## Danio rerio stab1 (stabilin 1) [ENSDARP00000086483]

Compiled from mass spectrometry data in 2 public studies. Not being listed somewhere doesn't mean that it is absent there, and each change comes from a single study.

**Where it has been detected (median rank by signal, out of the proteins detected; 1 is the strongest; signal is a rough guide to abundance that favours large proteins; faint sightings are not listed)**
• atrium: rank 2700 of 5300 (1 study)
• ventricle: rank 3200 of 5000 (1 study)
• larval trunk: rank 4100 of 6800 (1 study)